Rps6ka2 – Ribosomal protein S6 kinase alpha-2 in Mus musculus

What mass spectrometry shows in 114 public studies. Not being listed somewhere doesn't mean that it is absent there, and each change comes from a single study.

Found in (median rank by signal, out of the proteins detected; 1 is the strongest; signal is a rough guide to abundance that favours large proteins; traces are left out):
* colon (Mus musculus with Citrobacter rodentium); #990 of 4700 (1 study)
* hypothalamus; #1200 of 6000 (7 studies, 820 to 3700)
* midbrain; #1200 of 5100 (1 study)
* Hoxb8-derived neutrophils; #1200 of 3900 (1 study)
* bone marrow neutrophils; #1300 of 4100 (2 studies, 870 to 1700)
* MIN6 cells; #2100 of 8300 (1 study)
* AML cells; #1800 of 5600 (1 study)
* spinal cord; #1500 of 3500 (3 studies, 1500 to 2000)
* Hoxb8 progenitor cells; #1800 of 4800 (1 study)
* striatum; #2000 of 5700 (7 studies, 910 to 2600)
* nucleus accumbens; #1500 of 3500 (2 studies, 1100 to 2000)
* synovial fluid cells; #1500 of 3100 (1 study)
* thalamus; #2700 of 8800 (1 study)
* brain; #2200 of 6000 (23 studies, middle half 1800 to 3100)
* lung neutrophils; #2000 of 4000 (2 studies, 1300 to 2600)
* cortical thymic epithelial cells; #1700 of 2900 (1 study)
* retina; #2700 of 7300 (3 studies, 1600 to 5100)
* cortical neurons; #3100 of 8600 (1 study)
* fetal liver HSPCs; #2100 of 3800 (1 study)
* cortex; #2300 of 4200 (1 study)
* blood myeloid cells; #2800 of 6000 (1 study)
* testis; #3000 of 6900 (2 studies, 1600 to 4300)
* hippocampus; #2500 of 4700 (20 studies, middle half 1800 to 3100)
* kidney; #3400 of 8300 (2 studies, 1400 to 5300)
* cerebral cortex; #2800 of 5600 (8 studies, middle half 2000 to 3400)
* cultured hippocampal neurons; #2500 of 4400 (1 study)
* embryonic stem cells; #3100 of 6600 (2 studies, 450 to 5700)
* frontal cortex; #2800 of 5400 (2 studies)
* dorsal root ganglion; #3600 of 8800 (2 studies, 3300 to 4000)
* prefrontal cortex; #3000 of 5600 (4 studies, 2300 to 3700)
* forebrain excitatory neurons; #2700 of 4700 (1 study)
* bone marrow inflammatory monocytes; #3800 of 6700 (1 study)
* cortical GFP-negative cells; #3100 of 4700 (1 study)
* colon; #4500 of 9400 (2 studies, 3100 to 5900)
* NIH-3T3 cells; #3800 of 6800 (1 study)
* cerebellum; #3700 of 6000 (1 study)
* bone marrow; #4200 of 7600 (2 studies, 4100 to 4300)
* primary neurons; #4700 of 9200 (1 study)
* blood progenitor cells; #4700 of 8300 (1 study)
* embryonic fibroblasts; #5000 of 9000 (1 study)
* forebrain; #4600 of 7600 (1 study)
* hippocampal neurons; #4800 of 8000 (1 study)
* posterior presomitic mesoderm; #4900 of 7800 (1 study)
* sciatic nerve; #4700 of 7000 (3 studies, 3900 to 5000)
* thymus; #5100 of 8000 (1 study)

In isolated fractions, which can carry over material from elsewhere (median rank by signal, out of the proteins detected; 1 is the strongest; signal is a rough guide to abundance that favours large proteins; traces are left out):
* cerebral cortex, synaptoneurosomes; #1500 of 8600 (1 study)
* bone marrow, cytoplasm; #1600 of 7300 (1 study)
* cerebral cortex, cytosol; #2100 of 8200 (1 study)
* hippocampus, cytosol; #2300 of 7800 (1 study)

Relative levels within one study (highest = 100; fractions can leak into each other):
* cerebellum 100, cerebral cortex 22, hippocampus 22
* brain 100, liver 38, kidney 35
* dorsal spinal cord 100, dorsal root ganglion 39, sciatic nerve 36
* striatum 100, olfactory bulb 92, tectum 86, septum 77, down to cerebellum 16

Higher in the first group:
* neutrophils differentiated from mouse Hoxb8 cells for 4 days vs mouse Hoxb8 cell-derived progenitors, before differentiation; day 4 neutrophils vs day 0 progenitors, control cells: 1.9x (n=3)
* sciatic nerve of C57BL/6J mice; 14-week-old vs 4-week-old females: 1.6x (n=3)

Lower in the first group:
* FACS-sorted blood progenitor cells from mice; GATA-2 -77 enhancer mutant vs wild type: 8.7x (n=3)
* cytoplasmic fraction of bone marrow cells from INR leukemic mice co-cultured with bone marrow endothelial cells; Compound 27 Elovl1 inhibitor (5 days) vs vehicle: 3.7x (n=3)
* membrane fraction of bone marrow cells from INR leukemic mice co-cultured with bone marrow endothelial cells; Compound 27 Elovl1 inhibitor (7 days) vs vehicle: 3.4x (n=3)
* sciatic nerve of 4-week-old male mice; spared nerve injury vs sham surgery, 14 days after: 1.6x (n=6)
* testes of adult mice; Mov10l1 conditional knockout vs littermate control: 1.6x (n=5)

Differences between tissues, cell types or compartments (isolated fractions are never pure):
* Mus musculus; cerebellum vs frontal cortex: 2.9x lower (n=8)
* Mus musculus; cTECs vs mTECs: 1.7x higher (n=3)
* Mus musculus; dorsal spinal cord vs dorsal root ganglia: 2.6x higher (n=6)
* Mus musculus; kidney vs brain: 7.1x lower (n=2)
* Mus musculus; kidney vs brain: 2.9x lower (n=2)
* Mus musculus; liver vs brain: 2.7x lower (n=2)